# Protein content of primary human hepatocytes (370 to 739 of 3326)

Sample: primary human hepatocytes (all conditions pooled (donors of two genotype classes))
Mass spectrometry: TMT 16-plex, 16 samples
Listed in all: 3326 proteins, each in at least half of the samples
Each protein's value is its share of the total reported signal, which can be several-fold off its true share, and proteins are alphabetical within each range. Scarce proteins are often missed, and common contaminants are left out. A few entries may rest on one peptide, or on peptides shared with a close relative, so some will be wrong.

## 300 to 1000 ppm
gene	accession	protein_name
A1CF	Q9NQ94	APOBEC1 complementation factor
ABCD3	P28288	ATP-binding cassette sub-family D member 3
ABHD14B	Q96IU4	Putative protein-lysine deacylase ABHD14B
ACAD11	Q709F0	Acyl-CoA dehydrogenase family member 11
ACSM3	Q53FZ2	Acyl-coenzyme A synthetase ACSM3, mitochondrial
ACSS3	Q9H6R3	Acyl-CoA synthetase short-chain family member 3, mitochondrial
ACTN1	P12814	Alpha-actinin-1
ACTR3	P61158	Actin-related protein 3
AFG3L2	Q9Y4W6	Mitochondrial inner membrane m-AAA protease component AFG3L2
AGMAT	Q9BSE5	Guanidino acid hydrolase, mitochondrial
AGXT2	Q9BYV1	Alanine--glyoxylate aminotransferase 2, mitochondrial
AK4	P27144	Adenylate kinase 4, mitochondrial
AKR1B10	O60218	Aldo-keto reductase family 1 member B10
AKR1C4	P17516	Aldo-keto reductase family 1 member C4
AKR7A2	O43488	Aflatoxin B1 aldehyde reductase member 2
AKR7A3	O95154	Aldo-keto reductase family 7 member A3
ALDH1B1	P30837	Aldehyde dehydrogenase X, mitochondrial
ANXA5	P08758	Annexin A5
APOB	P04114	Apolipoprotein B-100
APOD	P05090	Apolipoprotein D
ARCN1	P48444	Coatomer subunit delta
ASGR1	P07306	Asialoglycoprotein receptor 1
ATP5F1D	P30049	ATP synthase F(1) complex subunit delta, mitochondrial
ATP5PF	P18859	ATP synthase peripheral stalk subunit F6, mitochondrial
BAAT	Q14032	Bile acid-CoA:amino acid N-acyltransferase
BCAP31	P51572	B-cell receptor-associated protein 31
BLVRB	P30043	Flavin reductase (NADPH)
C11orf54	Q9H0W9	Ester hydrolase C11orf54
C1QBP	Q07021	Complement component 1 Q subcomponent-binding protein, mitochondrial
CALM3	P0DP25	Calmodulin-3
CAND1	Q86VP6	Cullin-associated NEDD8-dissociated protein 1
CAPZB	P47756	F-actin-capping protein subunit beta
CBS	P35520	Cystathionine beta-synthase
CCT2	P78371	T-complex protein 1 subunit beta
CCT3	P49368	T-complex protein 1 subunit gamma
CCT4	P50991	T-complex protein 1 subunit delta
CCT6A	P40227	T-complex protein 1 subunit zeta
CCT7	Q99832	T-complex protein 1 subunit eta
CDC42	P60953	Cell division control protein 42 homolog
CES2	O00748	Cocaine esterase
CFB	P00751	Complement factor B
CFL1	P23528	Cofilin-1
COMT	P21964	Catechol O-methyltransferase
COPB1	P53618	Coatomer subunit beta
COPB2	P35606	Coatomer subunit beta'
COPG1	Q9Y678	Coatomer subunit gamma-1
COX4I1	P13073	Cytochrome c oxidase subunit 4 isoform 1, mitochondrial
COX7A2	P14406	Cytochrome c oxidase subunit 7A2, mitochondrial
CP	P00450	Ceruloplasmin
CPT1A	P50416	Carnitine O-palmitoyltransferase 1, liver isoform
CRAT	P43155	Carnitine O-acetyltransferase
CRYL1	Q9Y2S2	Lambda-crystallin homolog
CTTN	Q14247	Src substrate cortactin
CYB5R3	P00387	NADH-cytochrome b5 reductase 3
CYP27A1	Q02318	Sterol 26-hydroxylase, mitochondrial
CYP2C19	P33261	Cytochrome P450 2C19
CYP4A11	Q02928	Cytochrome P450 4A11
DARS1	P14868	Aspartate--tRNA ligase, cytoplasmic
DBI	P07108	Acyl-CoA-binding protein
DBT	P11182	Lipoamide acyltransferase component of branched-chain alpha-keto acid dehydrogenase complex, mitochondrial
DDAH1	O94760	N(G),N(G)-dimethylarginine dimethylaminohydrolase 1
DHCR24	Q15392	Delta(24)-sterol reductase
DHRS1	Q96LJ7	Dehydrogenase/reductase SDR family member 1
ECHDC2	Q86YB7	Enoyl-CoA hydratase domain-containing protein 2, mitochondrial
EDF1	O60869	Endothelial differentiation-related factor 1
EEF1B2	P24534	Elongation factor 1-beta
EIF4G1	Q04637	Eukaryotic translation initiation factor 4 gamma 1
EML4	Q9HC35	Echinoderm microtubule-associated protein-like 4
EPRS1	P07814	Bifunctional glutamate/proline--tRNA ligase
ERGIC1	Q969X5	Endoplasmic reticulum-Golgi intermediate compartment protein 1
ERP29	P30040	Endoplasmic reticulum resident protein 29
ESD	P10768	S-formylglutathione hydrolase
FAHD2A	Q96GK7	Oxaloacetate tautomerase FAHD2A, mitochondrial
FKBP4	Q02790	Peptidyl-prolyl cis-trans isomerase FKBP4
GALE	Q14376	UDP-glucose 4-epimerase
GALK1	P51570	Galactokinase
GATD3B	A0A0B4J2D5	Putative glutamine amidotransferase-like class 1 domain-containing protein 3B, mitochondrial
GCDH	Q92947	Glutaryl-CoA dehydrogenase, mitochondrial
GDA	Q9Y2T3	Guanine deaminase
GFPT1	Q06210	Glutamine--fructose-6-phosphate aminotransferase [isomerizing] 1
GLOD4	Q9HC38	Glyoxalase domain-containing protein 4
GPT	P24298	Alanine aminotransferase 1
GSS	P48637	Glutathione synthetase
GSTA2	P09210	Glutathione S-transferase A2
GSTM1	P09488	Glutathione S-transferase Mu 1
H1-0	P07305	Histone H1.0
H2AX	P16104	Histone H2AX
HAAO	P46952	3-hydroxyanthranilate 3,4-dioxygenase
HAGH	Q16775	Hydroxyacylglutathione hydrolase, mitochondrial
HAL	P42357	Histidine ammonia-lyase
HBA1	P69905	Hemoglobin subunit alpha
HBB	P68871	Hemoglobin subunit beta
HEBP2	Q9Y5Z4	Heme-binding protein 2
HIBADH	P31937	3-hydroxyisobutyrate dehydrogenase, mitochondrial
HINT1	P49773	Adenosine 5'-monophosphoramidase HINT1
HNMT	P50135	Histamine N-methyltransferase
HNRNPL	P14866	Heterogeneous nuclear ribonucleoprotein L
HSD17B11	Q8NBQ5	Estradiol 17-beta-dehydrogenase 11
HSD17B12	Q53GQ0	Very-long-chain 3-oxoacyl-CoA reductase
HSD17B13	Q7Z5P4	17-beta-hydroxysteroid dehydrogenase 13
HSD17B6	O14756	17-beta-hydroxysteroid dehydrogenase type 6
ISOC1	Q96CN7	Isochorismatase domain-containing protein 1
ITIH2	P19823	Inter-alpha-trypsin inhibitor heavy chain H2
IVD	P26440	Isovaleryl-CoA dehydrogenase, mitochondrial
KTN1	Q86UP2	Kinectin
LASP1	Q14847	LIM and SH3 domain protein 1
LGALS1	P09382	Galectin-1
LMAN1	P49257	Protein ERGIC-53
LONP1	P36776	Lon protease homolog, mitochondrial
LRP1	Q07954	Prolow-density lipoprotein receptor-related protein 1
LRRC59	Q96AG4	Leucine-rich repeat-containing protein 59
LSS	P48449	Lanosterol synthase
MANF	P55145	Mesencephalic astrocyte-derived neurotrophic factor
MAP4	P27816	Microtubule-associated protein 4
MLEC	Q14165	Malectin
MOGS	Q13724	Mannosyl-oligosaccharide glucosidase
MPST	P25325	3-mercaptopyruvate sulfurtransferase
MSN	P26038	Moesin
MT-CO2	P00403	Cytochrome c oxidase subunit 2
MTARC2	Q969Z3	Mitochondrial amidoxime reducing component 2
MTCH2	Q9Y6C9	Mitochondrial carrier homolog 2
MYDGF	Q969H8	Myeloid-derived growth factor
MYL6	P60660	Myosin light polypeptide 6
NDUFS1	P28331	NADH-ubiquinone oxidoreductase 75 kDa subunit, mitochondrial
NIN	Q8N4C6	Ninein
NME2	P22392	Nucleoside diphosphate kinase B
ORM1	P02763	Alpha-1-acid glycoprotein 1
PABPC1	P11940	Polyadenylate-binding protein 1
PAH	P00439	Phenylalanine-4-hydroxylase
PAICS	P22234	Bifunctional phosphoribosylaminoimidazole carboxylase/phosphoribosylaminoimidazole succinocarboxamide synthetase
PAPSS2	O95340	Bifunctional 3'-phosphoadenosine 5'-phosphosulfate synthase 2
PBLD	P30039	Phenazine biosynthesis-like domain-containing protein
PCBD1	P61457	Pterin-4-alpha-carbinolamine dehydratase
PCK1	P35558	Phosphoenolpyruvate carboxykinase, cytosolic [GTP]
PCMT1	P22061	Protein-L-isoaspartate(D-aspartate) O-methyltransferase
PDCD6IP	Q8WUM4	Programmed cell death 6-interacting protein
PDLIM5	Q96HC4	PDZ and LIM domain protein 5
PGAM1	P18669	Phosphoglycerate mutase 1
PGM2	Q96G03	Phosphopentomutase
PGRMC1	O00264	Membrane-associated progesterone receptor component 1
PON1	P27169	Serum paraoxonase/arylesterase 1
PPA2	Q9H2U2	Inorganic pyrophosphatase 2, mitochondrial
PRDX4	Q13162	Peroxiredoxin-4
PRKDC	P78527	DNA-dependent protein kinase catalytic subunit
PSMA1	P25786	Proteasome subunit alpha type-1
PSMA4	P25789	Proteasome subunit alpha type-4
PSMA5	P28066	Proteasome subunit alpha type-5
PSMA6	P60900	Proteasome subunit alpha type-6
PSMA7	O14818	Proteasome subunit alpha type-7
PSMC1	P62191	26S proteasome regulatory subunit 4
PSMD1	Q99460	26S proteasome non-ATPase regulatory subunit 1
PSMD11	O00231	26S proteasome non-ATPase regulatory subunit 11
PSMD13	Q9UNM6	26S proteasome non-ATPase regulatory subunit 13
PTMS	P20962	Parathymosin
QDPR	P09417	Dihydropteridine reductase
RAB8A	P61006	Ras-related protein Rab-8A
RACK1	P63244	Small ribosomal subunit protein RACK1
RDX	P35241	Radixin
REEP5	Q00765	Receptor expression-enhancing protein 5
RNH1	P13489	Ribonuclease inhibitor
RPL10A	P62906	Large ribosomal subunit protein uL1
RPL13	P26373	Large ribosomal subunit protein eL13
RPL14	P50914	Large ribosomal subunit protein eL14
RPL18A	Q02543	Large ribosomal subunit protein eL20
RPL24	P83731	Large ribosomal subunit protein eL24
RPL31	P62899	Large ribosomal subunit protein eL31
RPL34	P49207	Large ribosomal subunit protein eL34
RPL35	P42766	Large ribosomal subunit protein uL29
RPL35A	P18077	Large ribosomal subunit protein eL33
RPL5	P46777	Large ribosomal subunit protein uL18
RPL8	P62917	Large ribosomal subunit protein uL2
RPLP2	P05387	Large ribosomal subunit protein P2
RPN2	P04844	Dolichyl-diphosphooligosaccharide--protein glycosyltransferase subunit 2
RPS10	P46783	Small ribosomal subunit protein eS10
RPS16	P62249	Small ribosomal subunit protein uS9
RPS18	P62269	Small ribosomal subunit protein uS13
RPS19	P39019	Small ribosomal subunit protein eS19
RPS21	P63220	Small ribosomal subunit protein eS21
RPS25	P62851	Small ribosomal subunit protein eS25
RPS4X	P62701	Small ribosomal subunit protein eS4, X isoform
RPS5	P46782	Small ribosomal subunit protein uS7
RPS6	P62753	Small ribosomal subunit protein eS6
RPS8	P62241	Small ribosomal subunit protein eS8
SARS1	P49591	Serine--tRNA ligase, cytoplasmic
SEC22B	O75396	Vesicle-trafficking protein SEC22b
SERPINA3	P01011	Alpha-1-antichymotrypsin
SERPINC1	P01008	Antithrombin-III
SLC25A1	P53007	Tricarboxylate transport protein, mitochondrial
SQOR	Q9Y6N5	Sulfide:quinone oxidoreductase, mitochondrial
ST13	P50502	Hsc70-interacting protein
STBD1	O95210	Starch-binding domain-containing protein 1
STIP1	P31948	Stress-induced-phosphoprotein 1
STOM	P27105	Stomatin
SUCLA2	Q9P2R7	Succinate--CoA ligase [ADP-forming] subunit beta, mitochondrial
SUOX	P51687	Sulfite oxidase, mitochondrial
TAGLN2	P37802	Transgelin-2
TARS1	P26639	Threonine--tRNA ligase 1, cytoplasmic
TMOD2	Q9NZR1	Tropomodulin-2
TMT1B	Q6UX53	Thiol S-methyltransferase TMT1B
TOMM70	O94826	Mitochondrial import receptor subunit TOM70
TPM1	P09493	Tropomyosin alpha-1 chain
TPP1	O14773	Tripeptidyl-peptidase 1
TTC38	Q5R3I4	Tetratricopeptide repeat protein 38
TUBB	P07437	Tubulin beta chain
UGGT1	Q9NYU2	UDP-glucose:glycoprotein glucosyltransferase 1
UGT2B10	P36537	UDP-glucuronosyltransferase 2B10
UQCRFS1	P47985	Cytochrome b-c1 complex subunit Rieske, mitochondrial
VAPB	O95292	Vesicle-associated membrane protein-associated protein B/C
XDH	P47989	Xanthine dehydrogenase/oxidase
XRCC5	P13010	X-ray repair cross-complementing protein 5
YARS1	P54577	Tyrosine--tRNA ligase, cytoplasmic
YWHAB	P31946	14-3-3 protein beta/alpha
YWHAG	P61981	14-3-3 protein gamma
YWHAQ	P27348	14-3-3 protein theta

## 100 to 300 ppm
symbol	protein_id	protein_name
AADAC	P22760	Arylacetamide deacetylase
ACACB	O00763	Acetyl-CoA carboxylase 2
ACAT2	Q9BWD1	Acetyl-CoA acetyltransferase, cytosolic
ACSM5	Q6NUN0	Acyl-coenzyme A synthetase ACSM5, mitochondrial
ALDOC	P09972	Fructose-bisphosphate aldolase C
AMDHD1	Q96NU7	Probable imidazolonepropionase
ANP32A	P39687	Acidic leucine-rich nuclear phosphoprotein 32 family member A
ANPEP	P15144	Aminopeptidase N
AP1B1	Q10567	AP-1 complex subunit beta-1
AP2A2	O94973	AP-2 complex subunit alpha-2
APEH	P13798	Acylamino-acid-releasing enzyme
APOA1	P02647	Apolipoprotein A-I
APOH	P02749	Beta-2-glycoprotein 1
APRT	P07741	Adenine phosphoribosyltransferase
ARHGDIA	P52565	Rho GDP-dissociation inhibitor 1
ARPC1B	O15143	Actin-related protein 2/3 complex subunit 1B
ARPC2	O15144	Actin-related protein 2/3 complex subunit 2
ATP1B1	P05026	Sodium/potassium-transporting ATPase subunit beta-1
ATP5F1E	P56381	ATP synthase F(1) complex subunit epsilon, mitochondrial
BCKDHA	P12694	2-oxoisovalerate dehydrogenase subunit alpha, mitochondrial
BDH2	Q9BUT1	Dehydrogenase/reductase SDR family member 6
BPHL	Q86WA6	Serine hydrolase BPHL
C4BPA	P04003	C4b-binding protein alpha chain
CALD1	Q05682	Caldesmon
CAPN1	P07384	Calpain-1 catalytic subunit
CARHSP1	Q9Y2V2	Calcium-regulated heat-stable protein 1
CBR4	Q8N4T8	3-oxoacyl-[acyl-carrier-protein] reductase
CCT5	P48643	T-complex protein 1 subunit epsilon
CHCHD3	Q9NX63	MICOS complex subunit MIC19
CISD2	Q8N5K1	CDGSH iron-sulfur domain-containing protein 2
CLTA	P09496	Clathrin light chain A
COX6B1	P14854	Cytochrome c oxidase subunit 6B1
CPPED1	Q9BRF8	Serine/threonine-protein phosphatase CPPED1
CRP	P02741	C-reactive protein
CS	O75390	Citrate synthase, mitochondrial
CTNND1	O60716	Catenin delta-1
CYCS	P99999	Cytochrome c
DDX5	P17844	Probable ATP-dependent RNA helicase DDX5
DECR2	Q9NUI1	Peroxisomal 2,4-dienoyl-CoA reductase [(3E)-enoyl-CoA-producing]
DEFA1	P59665	Neutrophil defensin 1
DHCR7	Q9UBM7	7-dehydrocholesterol reductase
DHX9	Q08211	ATP-dependent RNA helicase A
DLAT	P10515	Dihydrolipoyllysine-residue acetyltransferase component of pyruvate dehydrogenase complex, mitochondrial
ECHDC3	Q96DC8	Enoyl-CoA hydratase domain-containing protein 3, mitochondrial
ECI1	P42126	Enoyl-CoA delta isomerase 1, mitochondrial
EEF1D	P29692	Elongation factor 1-delta
EIF2S1	P05198	Eukaryotic translation initiation factor 2 subunit 1
EIF2S3	P41091	Eukaryotic translation initiation factor 2 subunit 3
EIF3A	Q14152	Eukaryotic translation initiation factor 3 subunit A
ENTPD5	O75356	Nucleoside diphosphate phosphatase ENTPD5
ERLIN1	O75477	Erlin-1
ERP44	Q9BS26	Endoplasmic reticulum resident protein 44
EZR	P15311	Ezrin
FBP2	O00757	Fructose-1,6-bisphosphatase isozyme 2
FDPS	P14324	Farnesyl pyrophosphate synthase
FECH	P22830	Ferrochelatase, mitochondrial
FN1	P02751	Fibronectin
GCLC	P48506	Glutamate--cysteine ligase catalytic subunit
GPX1	P07203	Glutathione peroxidase 1
GSN	P06396	Gelsolin
GSR	P00390	Glutathione reductase, mitochondrial
HDGF	P51858	Hepatoma-derived growth factor
HEBP1	Q9NRV9	Heme-binding protein 1
HM13	Q8TCT9	Signal peptide peptidase
HMGB1	P09429	High mobility group protein B1
HNRNPM	P52272	Heterogeneous nuclear ribonucleoprotein M
HSD17B2	P37059	17-beta-hydroxysteroid dehydrogenase type 2
IARS2	Q9NSE4	Isoleucine--tRNA ligase, mitochondrial
ITGB1	P05556	Integrin beta-1
KMO	O15229	Kynurenine 3-monooxygenase
LACTB2	Q53H82	Endoribonuclease LACTB2
LHPP	Q9H008	Phospholysine phosphohistidine inorganic pyrophosphate phosphatase
LMAN2	Q12907	Vesicular integral-membrane protein VIP36
LTA4H	P09960	Leukotriene A-4 hydrolase
MCCC1	Q96RQ3	Methylcrotonoyl-CoA carboxylase subunit alpha, mitochondrial
MLYCD	O95822	Malonyl-CoA decarboxylase, mitochondrial
MSRA	Q9UJ68	Mitochondrial peptide methionine sulfoxide reductase
MTHFS	P49914	5-formyltetrahydrofolate cyclo-ligase
MYH10	P35580	Myosin-10
NANS	Q9NR45	N-acetylneuraminate-9-phosphate synthase
NDUFA7	O95182	NADH dehydrogenase [ubiquinone] 1 alpha subcomplex subunit 7
NDUFV2	P19404	NADH dehydrogenase [ubiquinone] flavoprotein 2, mitochondrial
NHERF1	O14745	Na(+)/H(+) exchange regulatory cofactor NHE-RF1
NOMO2	Q5JPE7	BOS complex subunit NOMO2
NSDHL	Q15738	Sterol-4-alpha-carboxylate 3-dehydrogenase, decarboxylating
NUCB1	Q02818	Nucleobindin-1
OGDH	Q02218	2-oxoglutarate dehydrogenase complex component E1
OPLAH	O14841	5-oxoprolinase
PA2G4	Q9UQ80	Proliferation-associated protein 2G4
PCYT2	Q99447	Ethanolamine-phosphate cytidylyltransferase
PDHA1	P08559	Pyruvate dehydrogenase E1 component subunit alpha, somatic form, mitochondrial
PDLIM1	O00151	PDZ and LIM domain protein 1
PEPD	P12955	Xaa-Pro dipeptidase
PGD	P52209	6-phosphogluconate dehydrogenase, decarboxylating
PLG	P00747	Plasminogen
PMPCB	O75439	Mitochondrial-processing peptidase subunit beta
PPA1	Q15181	Inorganic pyrophosphatase
PPP2R1A	P30153	Serine/threonine-protein phosphatase 2A 65 kDa regulatory subunit A alpha isoform
PRKAR2A	P13861	cAMP-dependent protein kinase type II-alpha regulatory subunit
PRXL2A	Q9BRX8	Peroxiredoxin-like 2A
PSMA3	P25788	Proteasome subunit alpha type-3
PSMB6	P28072	Proteasome subunit beta type-6
PSMD2	Q13200	26S proteasome non-ATPase regulatory subunit 2
PSMD3	O43242	26S proteasome non-ATPase regulatory subunit 3
PSME2	Q9UL46	Proteasome activator complex subunit 2
QARS1	P47897	Glutamine--tRNA ligase
RAB11B	Q15907	Ras-related protein Rab-11B
RAB14	P61106	Ras-related protein Rab-14
RAB7A	P51149	Ras-related protein Rab-7a
RAC1	P63000	Ras-related C3 botulinum toxin substrate 1
RAN	P62826	GTP-binding nuclear protein Ran
RARS1	P54136	Arginine--tRNA ligase, cytoplasmic
RBMX	P38159	RNA-binding motif protein, X chromosome
REEP6	Q96HR9	Receptor expression-enhancing protein 6
RPL10	P27635	Large ribosomal subunit protein uL16
RPL19	P84098	Large ribosomal subunit protein eL19
RPL21	P46778	Large ribosomal subunit protein eL21
RPL26	P61254	Large ribosomal subunit protein uL24
RPL32	P62910	Large ribosomal subunit protein eL32
RPL36AL	Q969Q0	Ribosomal protein eL42-like
RPL9	P32969	Large ribosomal subunit protein uL6
RPS15A	P62244	Small ribosomal subunit protein uS8
RPS17	P08708	Small ribosomal subunit protein eS17
RPS20	P60866	Small ribosomal subunit protein uS10
RPS27L	Q71UM5	Ribosomal protein eS27-like
RPSA2	A0A8I5KQE6	Small ribosomal subunit protein uS2B
S100A8	P05109	Protein S100-A8
SCCPDH	Q8NBX0	Saccharopine dehydrogenase-like oxidoreductase
SDS	P20132	L-serine dehydratase/L-threonine deaminase
SEC14L2	O76054	SEC14-like protein 2
SEC23A	Q15436	Protein transport protein Sec23A
SERBP1	Q8NC51	SERPINE1 mRNA-binding protein 1
SERPING1	P05155	Plasma protease C1 inhibitor
SLC25A11	Q02978	Mitochondrial 2-oxoglutarate/malate carrier protein
SPCS2	Q15005	Signal peptidase complex subunit 2
SPRYD4	Q8WW59	SPRY domain-containing protein 4
STARD10	Q9Y365	START domain-containing protein 10
STAT3	P40763	Signal transducer and activator of transcription 3
STEAP3	Q658P3	Metalloreductase STEAP3
STOML2	Q9UJZ1	Stomatin-like protein 2, mitochondrial
STT3A	P46977	Dolichyl-diphosphooligosaccharide--protein glycosyltransferase subunit STT3A
SUCLG1	P53597	Succinate--CoA ligase [ADP/GDP-forming] subunit alpha, mitochondrial
TBCA	O75347	Tubulin-specific chaperone A
TMED10	P49755	Transmembrane emp24 domain-containing protein 10
TMSB4X	P62328	Thymosin beta-4
TPP2	P29144	Tripeptidyl-peptidase 2
TXNRD2	Q9NNW7	Thioredoxin reductase 2, mitochondrial
TYMP	P19971	Thymidine phosphorylase
UFL1	O94874	E3 UFM1-protein ligase 1
UGT1A4	P22310	UDP-glucuronosyltransferase 1A4
UGT2B15	P54855	UDP-glucuronosyltransferase 2B15
UQCRB	P14927	Cytochrome b-c1 complex subunit 7
UQCRQ	O14949	Cytochrome b-c1 complex subunit 8
VARS1	P26640	Valine--tRNA ligase
VIM	P08670	Vimentin
XRCC6	P12956	X-ray repair cross-complementing protein 6